LIM and senescent cell antigen-like-containing domain protein 4 (LIMS4) in Homo sapiens

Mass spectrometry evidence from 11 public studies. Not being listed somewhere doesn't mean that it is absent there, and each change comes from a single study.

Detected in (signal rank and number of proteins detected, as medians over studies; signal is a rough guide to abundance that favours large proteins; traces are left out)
• cardiac fibroblasts	rank 960 of 2400 (1 study)
• myotubes	rank 1600 of 4800 (1 study)
• HPNE cells	rank 2200 of 4900 (1 study)
• lung microvascular endothelial cells	rank 2300 of 4600 (1 study)
• craniopharyngioma	rank 2500 of 5300 (1 study)
• low-grade serous ovarian carcinoma cell lines	rank 2900 of 5500 (1 study)
• placenta barrier model	rank 3800 of 7000 (1 study)
• 1321N1 cells	rank 5200 of 11000 (1 study)
• dermal microvascular endothelial cells	rank 4000 of 6500 (1 study)

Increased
• immortalized human KM155C25 skeletal muscle satellite cells; differentiation day 3 (72 h) vs proliferating myoblasts (day -1): 1.3x (n=3)
• immortalized human KM155C25 skeletal muscle satellite cells; differentiation day 4 (96 h) vs proliferating myoblasts (day -1): 1.5x (n=3)
• primary human myotubes differentiated in culture from skeletal muscle myoblasts in serum-free medium; IGF1 supplementation vs none, day 8 of differentiation: 1.6x (n=4)

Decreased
• primary human myotubes differentiated in culture from skeletal muscle myoblasts in serum-free medium; day 10 vs day 1 of differentiation, without IGF1: 2.1x (n=4)

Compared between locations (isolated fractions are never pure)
• human SW480 colorectal cancer cells; small extracellular vesicles vs cell lysate: 2.1x higher (n=3)
• human SW480 colorectal cancer cells; large extracellular vesicles vs cell lysate: 2x higher (n=3)
• human SW620 colorectal cancer cells; small extracellular vesicles vs cell lysate: 3.7x higher (n=3)
• human SW620 colorectal cancer cells; large extracellular vesicles vs cell lysate: 3.8x higher (n=3)
• human SW620 colorectal cancer cells; small membrane-bound remnants vs cell lysate: 2.3x higher (n=3)